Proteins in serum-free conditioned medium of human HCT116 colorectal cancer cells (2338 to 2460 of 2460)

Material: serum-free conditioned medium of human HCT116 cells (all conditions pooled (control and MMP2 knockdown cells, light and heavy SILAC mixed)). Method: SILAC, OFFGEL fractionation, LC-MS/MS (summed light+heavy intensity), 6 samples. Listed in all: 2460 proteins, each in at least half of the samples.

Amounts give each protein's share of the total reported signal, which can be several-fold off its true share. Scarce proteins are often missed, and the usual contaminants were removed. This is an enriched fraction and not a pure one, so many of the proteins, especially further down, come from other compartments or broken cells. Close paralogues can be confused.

2338. HBS1-like protein (HBS1L): 1.8 ppm, usual location: cytoplasm
2339. Serine/threonine-protein phosphatase PGAM5, mitochondrial (PGAM5): 1.8 ppm, usual location: mitochondrion
2340. Anthrax toxin receptor 1 (ANTXR1): 1.8 ppm, usual location: cell membrane and cell projection
2341. Cyclin-T1 (CCNT1): 1.8 ppm, usual location: nucleus
2342. GTPase-activating protein and VPS9 domain-containing protein 1 (GAPVD1): 1.8 ppm, usual location: membrane and endosome
2343. Bifunctional heparan sulfate N-deacetylase/N-sulfotransferase 1 (NDST1): 1.8 ppm, usual location: Golgi
2344. RNA-binding protein 28 (RBM28): 1.8 ppm, usual location: nucleus and nucleolus
2345. Huntingtin-interacting protein 1 (HIP1): 1.8 ppm, usual location: cytoplasm and nucleus
2346. Forkhead box protein K1 (FOXK1): 1.7 ppm, usual location: nucleus and cytoplasm
2347. Delta(3,5)-Delta(2,4)-dienoyl-CoA isomerase, mitochondrial (ECH1): 1.7 ppm, usual location: mitochondrion and peroxisome
2348. Serine dehydratase-like (SDSL): 1.7 ppm
2349. AMP deaminase 2 (AMPD2): 1.7 ppm
2350. Zinc finger protein 830 (ZNF830): 1.7 ppm, usual location: nucleus and chromosome
2351. Ras-related protein Rab-10 (RAB10): 1.7 ppm, usual location: cytoplasmic vesicle membrane and Golgi
2352. TBC1 domain family member 4 (TBC1D4): 1.6 ppm, usual location: cytoplasm
2353. CLIP-associating protein 2 (CLASP2): 1.6 ppm, usual location: cytoplasm and cytoskeleton
2354. Alpha-adducin (ADD1): 1.6 ppm, usual location: cytoplasm and cytoskeleton
2355. Serine/threonine-protein phosphatase 2A 65 kDa regulatory subunit A beta isoform (PPP2R1B): 1.6 ppm
2356. Protein tweety homolog 3 (TTYH3): 1.6 ppm, usual location: cell membrane
2357. Nucleotide triphosphate diphosphatase NUDT15 (NUDT15): 1.6 ppm
2358. Unconventional myosin-Ic (MYO1C): 1.6 ppm, usual location: cytoplasm and nucleus
2359. Torsin-3A (TOR3A): 1.6 ppm, usual location: cytoplasm and endoplasmic reticulum
2360. Importin-4 (IPO4): 1.6 ppm, usual location: cytoplasm and nucleus
2361. Integrator complex subunit 3 (INTS3): 1.6 ppm, usual location: nucleus and cytoplasm
2362. Glucose 1,6-bisphosphate synthase (PGM2L1): 1.6 ppm, usual location: cytoplasm and cytosol
2363. Prostatic acid phosphatase (ACP3): 1.6 ppm, usual location: secreted and cell membrane
2364. CCA tRNA nucleotidyltransferase 1, mitochondrial (TRNT1): 1.5 ppm, usual location: mitochondrion and cytoplasm
2365. WD repeat-containing protein 89 (WDR89): 1.5 ppm
2366. Gamma-aminobutyric acid receptor-associated protein-like 2 (GABARAPL2): 1.5 ppm, usual location: cytoplasmic vesicle and autophagosome
2367. TGF-beta receptor type-1 (TGFBR1): 1.5 ppm, usual location: cell membrane and cell junction
2368. DNA polymerase delta subunit 2 (POLD2): 1.5 ppm, usual location: nucleus
2369. Serpin B8 (SERPINB8): 1.5 ppm, usual location: cytoplasm
2370. DNA-directed RNA polymerases I and III subunit RPAC1 (POLR1C): 1.5 ppm, usual location: nucleus and nucleolus
2371. Centrin-2 (CETN2): 1.5 ppm, usual location: cytoplasm and cytoskeleton
2372. ATP-dependent RNA helicase DDX18 (DDX18): 1.5 ppm, usual location: nucleus and nucleolus
2373. Tyrosine-protein phosphatase non-receptor type 6 (PTPN6): 1.4 ppm, usual location: cytoplasm and nucleus
2374. Cyclin-H (CCNH): 1.4 ppm, usual location: nucleus
2375. Queuine tRNA-ribosyltransferase catalytic subunit 1 (QTRT1): 1.4 ppm, usual location: cytoplasm and mitochondrion
2376. Cytoplasmic 60S subunit biogenesis factor ZNF622 (ZNF622): 1.4 ppm, usual location: cytoplasm and nucleus
2377. Cysteine-rich secretory protein LCCL domain-containing 2 (CRISPLD2): 1.4 ppm, usual location: secreted
2378. Transcriptional regulator protein Pur-beta (PURB): 1.4 ppm, usual location: nucleus
2379. Tetratricopeptide repeat protein 4 (TTC4): 1.4 ppm, usual location: nucleus and nucleoplasm
2380. ADP-ribosylation factor-binding protein GGA1 (GGA1): 1.4 ppm, usual location: Golgi and endosome membrane
2381. Galectin-8 (LGALS8): 1.4 ppm, usual location: cytoplasmic vesicle and cytoplasm
2382. Cytoplasmic dynein 1 light intermediate chain 2 (DYNC1LI2): 1.3 ppm, usual location: cytoplasm and cytoskeleton
2383. Brefeldin A-inhibited guanine nucleotide-exchange protein 2 (ARFGEF2/ARFGEF1): 1.3 ppm, usual location: cytoplasm and membrane
2384. Adaptin ear-binding coat-associated protein 1 (NECAP1): 1.3 ppm, usual location: cytoplasmic vesicle and clathrin-coated vesicle membrane
2385. Microtubule-associated protein 1B (MAP1B): 1.3 ppm, usual location: cytoplasm and cytoskeleton
2386. Polymerase delta-interacting protein 2 (POLDIP2): 1.3 ppm, usual location: mitochondrion and nucleus
2387. Signal peptide, CUB and EGF-like domain-containing protein 1 (SCUBE1): 1.3 ppm, usual location: secreted and cell membrane
2388. Regulation of nuclear pre-mRNA domain-containing protein 2 (RPRD2): 1.3 ppm
2389. Large ribosomal subunit protein eL20 (RPL18A): 1.3 ppm, usual location: cytoplasm
2390. Dynamin-like GTPase OPA1, mitochondrial (OPA1): 1.3 ppm, usual location: mitochondrion
2391. Epiplakin (EPPK1): 1.3 ppm, usual location: cytoplasm and cytoskeleton
2392. TOX high mobility group box family member 4 (TOX4/TOX/TOX3): 1.3 ppm, usual location: nucleus and chromosome
2393. Polypeptide N-acetylgalactosaminyltransferase 4 (GALNT4): 1.3 ppm, usual location: Golgi
2394. CDK-activating kinase assembly factor MAT1 (MNAT1): 1.2 ppm, usual location: nucleus
2395. Serine/threonine-protein phosphatase 1 regulatory subunit 10 (PPP1R10): 1.2 ppm, usual location: nucleus and chromosome
2396. Neuropilin-1 (NRP1): 1.2 ppm, usual location: secreted and mitochondrion
2397. Leucine-rich repeat-containing protein 57 (LRRC57): 1.2 ppm, usual location: membrane
2398. Coiled-coil domain-containing protein 12 (CCDC12): 1.2 ppm
2399. Alpha- and gamma-adaptin-binding protein p34 (AAGAB): 1.2 ppm, usual location: cytoplasm and cytosol
2400. PIH1 domain-containing protein 1 (PIH1D1): 1.1 ppm, usual location: nucleus
2401. F-box only protein 22 (FBXO22): 1.1 ppm, usual location: cytoplasm and nucleus
2402. THO complex subunit 3 (THOC3): 1.1 ppm, usual location: nucleus
2403. Epithelial splicing regulatory protein 1 (ESRP1): 1.1 ppm, usual location: nucleus
2404. tRNA (adenine(58)-N(1))-methyltransferase non-catalytic subunit TRM6 (TRMT6): 1.1 ppm, usual location: nucleus
2405. Serine/threonine-protein kinase 3 (STK3): 1.1 ppm, usual location: cytoplasm and nucleus
2406. Hsp70-binding protein 1 (HSPBP1): 1.1 ppm
2407. Enhancer of mRNA-decapping protein 3 (EDC3): 1 ppm, usual location: cytoplasm and p-body
2408. Autophagy-related protein 16-1 (ATG16L1): 1 ppm, usual location: cytoplasm and preautophagosomal structure membrane
2409. RNA-binding protein 27 (RBM27): 1 ppm, usual location: cytoplasm and nucleus
2410. Glomulin (GLMN): 1 ppm
2411. Cell division cycle protein 27 homolog (CDC27): 0.99 ppm, usual location: nucleus and cytoplasm
2412. THO complex subunit 6 (THOC6): 0.97 ppm, usual location: nucleus
2413. Protein scribble homolog (SCRIB): 0.97 ppm, usual location: cell membrane and cell junction
2414. Lysine-specific demethylase 3B (KDM3B): 0.92 ppm, usual location: nucleus
2415. Tyrosine-protein kinase BAZ1B (BAZ1B): 0.91 ppm, usual location: nucleus
2416. Large ribosomal subunit protein uL1m (MRPL1): 0.9 ppm, usual location: mitochondrion
2417. Cohesin subunit SA-1 (STAG1): 0.89 ppm, usual location: nucleus and chromosome
2418. Soluble lamin-associated protein of 75 kDa (FAM169A): 0.87 ppm, usual location: nucleus
2419. Butyrophilin subfamily 3 member A2 (BTN3A2): 0.85 ppm, usual location: cell membrane
2420. E3 ubiquitin-protein transferase MAEA (MAEA): 0.84 ppm, usual location: cytoplasm and nucleus
2421. Sister chromatid cohesion protein PDS5 homolog A (PDS5A): 0.83 ppm, usual location: nucleus
2422. Serine/threonine-protein kinase PAK 4 (PAK4): 0.82 ppm, usual location: cytoplasm
2423. Adhesion G-protein coupled receptor G1 (ADGRG1): 0.8 ppm, usual location: cell membrane and secreted
2424. Epidermal growth factor receptor substrate 15 (EPS15): 0.8 ppm, usual location: cytoplasm and cell membrane
2425. Deoxynucleotidyltransferase terminal-interacting protein 2 (DNTTIP2): 0.79 ppm, usual location: nucleus and nucleolus
2426. Activating transcription factor 7-interacting protein 1 (ATF7IP): 0.79 ppm, usual location: nucleus
2427. Phosphatidylinositol 3-kinase regulatory subunit beta (PIK3R2): 0.78 ppm
2428. Serine protease 23 (PRSS23): 0.77 ppm, usual location: secreted
2429. Ragulator complex protein LAMTOR5 (LAMTOR5): 0.76 ppm, usual location: lysosome and cytoplasm
2430. Axin interactor, dorsalization-associated protein (AIDA): 0.76 ppm
2431. Tyrosyl-DNA phosphodiesterase 1 (TDP1): 0.76 ppm, usual location: nucleus and cytoplasm
2432. DNA replication complex GINS protein PSF3 (GINS3): 0.75 ppm, usual location: nucleus and chromosome
2433. Protein max (MAX): 0.73 ppm, usual location: nucleus and cell projection
2434. Signal recognition particle subunit SRP68 (SRP68): 0.72 ppm, usual location: cytoplasm and nucleus
2435. Stalled ribosome sensor GCN1 (GCN1): 0.72 ppm, usual location: cytoplasm
2436. Biogenesis of lysosome-related organelles complex 1 subunit 5 (BLOC1S5): 0.71 ppm
2437. Mitogen-activated protein kinase 8 (MAPK8/MAPK10): 0.71 ppm, usual location: cytoplasm and nucleus
2438. MRG/MORF4L-binding protein (MRGBP): 0.71 ppm, usual location: nucleus
2439. Protein O-glucosyltransferase 2 (POGLUT2): 0.68 ppm, usual location: endoplasmic reticulum
2440. Cytokine-like nuclear factor N-PAC (GLYR1): 0.67 ppm, usual location: nucleus and chromosome
2441. Eno1: 0.65 ppm
2442. Golgi phosphoprotein 3 (GOLPH3): 0.64 ppm, usual location: Golgi and mitochondrion
2443. Ras-related protein Rap-2c (RAP2C/RAP2A): 0.64 ppm, usual location: cytoplasm and recycling endosome membrane
2444. ER membrane protein complex subunit 1 (EMC1): 0.62 ppm, usual location: endoplasmic reticulum
2445. Nuclear factor NF-kappa-B p105 subunit (NFKB1): 0.57 ppm, usual location: cytoplasm and nucleus
2446. ATP-dependent DNA/RNA helicase DHX36 (DHX36): 0.54 ppm, usual location: nucleus and cytoplasm
2447. Tight junction protein 2 (TJP2): 0.53 ppm, usual location: cell junction and adherens junction
2448. General transcription factor 3C polypeptide 4 (GTF3C4): 0.53 ppm, usual location: nucleus
2449. Vacuolar protein sorting-associated protein 45 (VPS45): 0.52 ppm, usual location: Golgi and endosome membrane
2450. UDP-glucose:glycoprotein glucosyltransferase 2 (UGGT2): 0.51 ppm, usual location: endoplasmic reticulum
2451. Cytochrome b-c1 complex subunit Rieske, mitochondrial (UQCRFS1/UQCRFS1P1): 0.51 ppm, usual location: mitochondrion
2452. Afadin (AFDN): 0.5 ppm, usual location: cell junction and adherens junction
2453. Neutral amino acid transporter B(0) (SLC1A5): 0.5 ppm, usual location: cell membrane and melanosome
2454. THO complex subunit 2 (THOC2): 0.49 ppm, usual location: nucleus and cytoplasm
2455. Interferon regulatory factor 2-binding protein 1 (IRF2BP1): 0.49 ppm, usual location: nucleus
2456. 4-aminobutyrate aminotransferase, mitochondrial (ABAT): 0.44 ppm, usual location: mitochondrion
2457. Ubiquitin carboxyl-terminal hydrolase 48 (USP48): 0.44 ppm, usual location: cytoplasm and nucleus
2458. H/ACA ribonucleoprotein complex non-core subunit NAF1 (NAF1): 0.4 ppm, usual location: cytoplasm and nucleus
2459. COMM domain-containing protein 3 (COMMD3): 0.39 ppm, usual location: cytoplasm and nucleus
2460. Ubiquitin carboxyl-terminal hydrolase 19 (USP19): 0.32 ppm, usual location: endoplasmic reticulum